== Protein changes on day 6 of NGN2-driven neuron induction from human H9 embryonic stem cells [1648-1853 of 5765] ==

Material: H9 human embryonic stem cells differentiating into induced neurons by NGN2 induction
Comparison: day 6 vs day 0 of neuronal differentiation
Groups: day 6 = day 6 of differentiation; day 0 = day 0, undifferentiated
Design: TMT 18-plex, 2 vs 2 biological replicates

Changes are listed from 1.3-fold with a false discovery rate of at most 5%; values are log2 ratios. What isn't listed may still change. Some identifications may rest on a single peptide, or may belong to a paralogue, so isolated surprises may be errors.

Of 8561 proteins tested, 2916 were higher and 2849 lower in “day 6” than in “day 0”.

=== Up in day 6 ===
Quinone oxidoreductase-like protein 1 (CRYZL1): +1.5; Peroxiredoxin-like 2A (PRXL2A): +1.5; Ganglioside GM2 activator (GM2A): +1.5; Isoform of P60709, Actin, cytoplasmic 1 (ACTB): +1.5; POTE ankyrin domain family member I (POTEI): +1.5; Zinc finger FYVE domain-containing protein 16 (ZFYVE16): +1.5; XK-related protein 6 (XKR6): +1.5; Laminin subunit alpha-2 (LAMA2): +1.5; DNA damage-regulated autophagy modulator protein 2 (DRAM2): +1.5; Acylphosphatase-1 (ACYP1): +1.5; Inactive ubiquitin thioesterase OTULINL (OTULINL): +1.5; Tripartite motif-containing protein 3 (TRIM3): +1.5; Protein-serine O-palmitoleoyltransferase porcupine (PORCN): +1.5; Erythroferrone (ERFE): +1.5; Probable serine carboxypeptidase CPVL (CPVL): +1.5; U4/U6.U5 small nuclear ribonucleoprotein 27 kDa protein (SNRNP27): +1.5; Sodium/hydrogen exchanger 1 (SLC9A1): +1.5.
Sterol O-acyltransferase 1 (SOAT1): +1.5; Kelch domain-containing protein 10 (KLHDC10): +1.5; Serine-protein kinase ATM (ATM): +1.5; Ectonucleoside triphosphate diphosphohydrolase 4 (ENTPD4): +1.5; Fucose-1-phosphate guanylyltransferase (FPGT): +1.4; readthrough, Cyclin N-terminal domain-containing protein (A0A6Q8PFP0): +1.4; Lymphokine-activated killer T-cell-originated protein kinase (PBK): +1.4; Palmitoyltransferase ZDHHC3 (ZDHHC3): +1.4; PALM2-AKAP2 fusion protein (PALM2AKAP2): +1.4; ER degradation-enhancing alpha-mannosidase-like protein 3 (EDEM3): +1.4; Active breakpoint cluster region-related protein (ABR): +1.4; Regulator of G-protein signaling 12 (RGS12): +1.4; Battenin (CLN3): +1.4; RNA-binding E3 ubiquitin-protein ligase MEX3C (MEX3C): +1.4; Protein S100-A13 (S100A13): +1.4; Succinyl-CoA:glutarate CoA-transferase (SUGCT): +1.4; Aflatoxin B1 aldehyde reductase member 2 (AKR7A2): +1.4.
Voltage-dependent L-type calcium channel subunit beta-3 (CACNB3): +1.4; Coiled-coil domain-containing protein 50 (CCDC50): +1.4; Thrombospondin-4 (THBS4): +1.4; Transmembrane protein 62 (TMEM62): +1.4; Thrombospondin type-1 domain-containing protein 7B (THSD7B): +1.4; CD81 antigen (CD81): +1.4; Protocadherin Fat 4 (FAT4): +1.4; Ganglioside-induced differentiation-associated protein 2 (GDAP2): +1.4; Glutathione S-transferase LANCL1 (LANCL1): +1.4; Neuromodulin (GAP43): +1.4; Arf-GAP with SH3 domain, ANK repeat and PH domain-containing protein 1 (ASAP1): +1.4; Serine/arginine-rich splicing factor 12 (SRSF12): +1.4; Rab GTPase-activating protein 1 (RABGAP1): +1.4; Roundabout homolog 2 (ROBO2): +1.4; FGGY carbohydrate kinase domain-containing protein (FGGY): +1.4; Ubiquitin carboxyl-terminal hydrolase 31 (USP31): +1.4; Probable C-mannosyltransferase DPY19L4 (DPY19L4): +1.4.
Phosphatidate phosphatase LPIN3 (LPIN3): +1.4; Phosphoribosyltransferase domain-containing protein 1 (PRTFDC1): +1.4; Beta-1,3-glucosyltransferase (B3GLCT): +1.4; GRB2-associated-binding protein 2 (GAB2): +1.4; Platelet-derived growth factor receptor alpha (PDGFRA): +1.4; Microtubule cross-linking factor 2 (MTCL2): +1.4; Fragile X messenger ribonucleoprotein 1 (FMR1): +1.4; UPF0728 protein C10orf53 (C10orf53): +1.4; [F-actin]-monooxygenase MICAL1 (MICAL1): +1.4; Protein PTHB1 (BBS9): +1.4; Guanylate cyclase soluble subunit beta-1 (GUCY1B1): +1.4; Protocadherin gamma-C3 (PCDHGC3): +1.4; Retinoblastoma-associated protein (RB1): +1.4; E3 ubiquitin-protein ligase MIB2 (MIB2): +1.4; Forkhead box protein K1 (FOXK1): +1.4; TSC22 domain family protein 4 (TSC22D4): +1.4; Cdc42 effector protein 4 (CDC42EP4): +1.4.
Zinc finger BED domain-containing protein 6 (ZBED6): +1.4; BTB/POZ domain-containing protein KCTD7 (KCTD7): +1.4; WASH complex subunit 3 (WASHC3): +1.4; Isoform of O43708, Maleylacetoacetate isomerase (GSTZ1): +1.4; Kinesin heavy chain isoform 5C (KIF5C): +1.4; Pyridoxine-5'-phosphate oxidase (PNPO): +1.4; Receptor-type tyrosine-protein phosphatase alpha (PTPRA): +1.4; TRPM8 channel-associated factor 1 (TCAF1): +1.4; AP-3 complex subunit beta-2 (AP3B2): +1.4; Prefoldin subunit 5 (PFDN5): +1.4; M-phase-specific PLK1-interacting protein (MPLKIP): +1.4; Beta-centractin (ACTR1B): +1.4; N-acetyl-D-glucosamine kinase (NAGK): +1.4; Death-associated protein kinase 1 (DAPK1): +1.4; Transcription factor SOX-11 (SOX11): +1.4; Methyltransferase HEMK2 (HEMK2): +1.4; BBSome complex member BBS5 (BBS5): +1.4.
Ras-related protein Rab-7L1 (RAB29): +1.4; Isoform of Q9UQB8, Brain-specific angiogenesis inhibitor 1-associated protein 2 (BAIAP2): +1.4; Ornithine transcarbamylase, mitochondrial (OTC): +1.4; Negative regulator of P-body association (NBDY): +1.4; Hydroxymethylglutaryl-CoA lyase, mitochondrial (HMGCL): +1.4; Cadherin-24 (CDH24): +1.4; Netrin receptor UNC5C (UNC5C): +1.4; Protein O-mannosyl-transferase TMTC4 (TMTC4): +1.4; Serine/threonine-protein kinase BRSK2 (BRSK2): +1.4; Protein GREB1 (GREB1): +1.4; Rab GTPase-binding effector protein 1 (RABEP1): +1.4; Leucine-rich repeat-containing protein 42 (LRRC42): +1.4; DAZ-associated protein 2 (DAZAP2): +1.4; MAGUK p55 subfamily member 7 (MPP7): +1.4; Nuclear receptor-binding protein 2 (NRBP2): +1.4; Anoctamin-6 (ANO6): +1.4; Phospholipase ABHD3 (ABHD3): +1.4.
Trimethyllysine dioxygenase, mitochondrial (TMLHE): +1.4.

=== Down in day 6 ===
Probable ATP-dependent RNA helicase DDX28 (DDX28): -1.3; Kinesin-like protein KIF27 (KIF27): -1.3; Eukaryotic translation initiation factor 2D (EIF2D): -1.3; Syntaxin-6 (STX6): -1.3; Ubiquitin-conjugating enzyme E2 S (UBE2S): -1.3; N-alpha-acetyltransferase 50 (NAA50): -1.3; Zinc finger protein 114 (ZNF114): -1.3; E3 ubiquitin-protein ligase RFWD3 (RFWD3): -1.3; Ribosome biogenesis regulatory protein homolog (RRS1): -1.3.
Alpha-catulin (CTNNAL1): -1.3; Transcription intermediary factor 1-alpha (TRIM24): -1.3; Ras-related protein Ral-A (RALA): -1.3; Ubiquitin carboxyl-terminal hydrolase 28 (USP28): -1.3; Centrosomal protein 43 (CEP43): -1.3; Mitochondrial tRNA methylthiotransferase CDK5RAP1 (CDK5RAP1): -1.3; Peroxisome assembly protein 26 (PEX26): -1.3; Aladin (AAAS): -1.3; Centromere protein F (CENPF): -1.3.
Rho GTPase-activating protein 18 (ARHGAP18): -1.3; GTPase Era, mitochondrial (ERAL1): -1.3; Galectin-3-binding protein (LGALS3BP): -1.3; Kinesin-like protein KIF20A (KIF20A): -1.3; Myosin-14 (MYH14): -1.3; ATPase family AAA domain-containing protein 3B (ATAD3B): -1.3; ORM1-like protein 1 (ORMDL1): -1.3; Synaptogyrin-1 (SYNGR1): -1.3; Rho GTPase-activating protein 19 (ARHGAP19): -1.3.
Alanine aminotransferase 2 (GPT2): -1.3; Receptor-type tyrosine-protein phosphatase eta (PTPRJ): -1.3; Prolyl 3-hydroxylase 3 (P3H3): -1.3; CD2-associated protein (CD2AP): -1.3; Centrosomal protein of 70 kDa (CEP70): -1.3; RNA-binding protein 41 (RBM41): -1.3; Importin-4 (IPO4): -1.3; Protein ELYS (AHCTF1): -1.3; Gamma-aminobutyric acid receptor subunit alpha-3 (GABRA3): -1.3.
Protein diaphanous homolog 1 (DIAPH1): -1.3; Transmembrane protein 209 (TMEM209): -1.3; MYND-type zinc finger-containing chromatin reader ZMYND8 (ZMYND8): -1.3; Zinc finger protein GLI2 (GLI2): -1.3; Protein FAM241B (FAM241B): -1.3; Caspase-3 (CASP3): -1.3; AN1-type zinc finger protein 5 (ZFAND5): -1.3; Protein FAM98A (FAM98A): -1.3; Pumilio homolog 3 (PUM3): -1.3.
Ribosome biogenesis protein BRX1 homolog (BRIX1): -1.3; Coiled-coil domain-containing protein 120 (CCDC120): -1.3; Spindle and kinetochore-associated protein 2 (SKA2): -1.3; Mitogen-activated protein kinase kinase kinase kinase 3 (MAP4K3): -1.3; Abnormal spindle-like microcephaly-associated protein (ASPM): -1.3; Palmitoyltransferase ZDHHC20 (ZDHHC20): -1.3; Replication factor C subunit 1 (RFC1): -1.3; Transmembrane protein 131-like (TMEM131L): -1.3; Serine/arginine repetitive matrix protein 1 (SRRM1): -1.3.
Large ribosomal subunit protein eL27 (RPL27): -1.3; ATP-dependent RNA helicase DDX24 (DDX24): -1.3; Inactive rhomboid protein 2 (RHBDF2): -1.3; PDZ and LIM domain protein 1 (PDLIM1): -1.3; Proteasome subunit beta type-9 (PSMB9): -1.3; Multifunctional protein CAD (CAD): -1.3; Kinesin-like protein KIF18A (KIF18A): -1.3; Ubiquitin-conjugating enzyme E2 J2 (UBE2J2): -1.3; Elongation factor 1-delta (EEF1D): -1.3.
Matrix metalloproteinase-14 (MMP14): -1.3; FACT complex subunit SSRP1 (SSRP1): -1.3; Lysine-specific demethylase 2A (KDM2A): -1.3; Adenylosuccinate synthetase isozyme 2 (ADSS2): -1.3; Chondroitin sulfate synthase 2 (CHPF): -1.3; Glyceraldehyde-3-phosphate dehydrogenase (GAPDH): -1.3; Probable U3 small nucleolar RNA-associated protein 11 (UTP11): -1.3; PWWP domain-containing protein 2A (PWWP2A): -1.3; Alpha-1,6-mannosylglycoprotein 6-beta-N-acetylglucosaminyltransferase B (MGAT5B): -1.3.
All trans-polyprenyl-diphosphate synthase PDSS1 (PDSS1): -1.3; Eukaryotic translation initiation factor 3 subunit A (EIF3A): -1.3; SIN3-HDAC complex-associated factor (SINHCAF): -1.3; DnaJ homolog subfamily C member 15 (DNAJC15): -1.3; tRNA (guanine-N(7)-)-methyltransferase non-catalytic subunit WDR4 (WDR4): -1.3; BCL-6 corepressor (BCOR): -1.3; Small ribosomal subunit protein mS38 (AURKAIP1): -1.3; Large ribosomal subunit protein eL6 (RPL6): -1.3; tRNA dimethylallyltransferase (TRIT1): -1.3.
U6 snRNA-associated Sm-like protein LSm1 (LSM1): -1.3; ATP-binding cassette sub-family C member 5 (ABCC5): -1.3; Differentially expressed in FDCP 6 homolog (DEF6): -1.3; ATP-dependent RNA helicase DDX55 (DDX55): -1.3; Leucine-rich repeats and immunoglobulin-like domains protein 1 (LRIG1): -1.3; Islet cell autoantigen 1 (ICA1): -1.3; Mitochondrial fission process protein 1 (MTFP1): -1.3; Nucleosome assembly protein 1-like 3 (NAP1L3): -1.3; FAST kinase domain-containing protein 4 (TBRG4): -1.3.
Protein ecdysoneless homolog (ECD): -1.3; Zinc finger MYND domain-containing protein 19 (ZMYND19): -1.3; Zinc finger protein 195 (ZNF195): -1.3; Protein kinase C theta type (PRKCQ): -1.3; Mannosyl-oligosaccharide 1,2-alpha-mannosidase IA (MAN1A1): -1.3; SERPINE1 mRNA-binding protein 1 (SERBP1): -1.3; Sphingomyelin phosphodiesterase 4 (SMPD4): -1.3; Transmembrane protein 135 (TMEM135): -1.3; U3 small nucleolar RNA-associated protein 25 homolog (UTP25): -1.3.
Transcription factor E3 (TFE3): -1.3; UDP-N-acetylglucosamine transferase subunit ALG13 (ALG13): -1.2; Ran GTPase-activating protein 1 (RANGAP1): -1.2; Probable ATP-dependent RNA helicase DDX52 (DDX52): -1.2.